Xenopus laevis Non-specific serine/threonine protein kinase (atm)

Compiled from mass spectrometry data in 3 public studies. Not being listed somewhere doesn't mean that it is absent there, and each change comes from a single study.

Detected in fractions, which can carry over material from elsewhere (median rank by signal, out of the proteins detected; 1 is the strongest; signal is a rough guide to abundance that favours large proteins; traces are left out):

- egg extract, chromatin  #180 of 1100 (2 studies, 150 to 220)

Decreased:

- UV-C (2000 J/m2) treated vs untreated sperm chromatin, both in mock-depleted extract, in chromatin-bound proteins from sperm chromatin incubated in Xenopus laevis egg extract: 1.9x (n=4)

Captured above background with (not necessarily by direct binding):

- DNA beads vs control, in DNA-bead pull-downs from Xenopus laevis egg extract: 24x (n=4)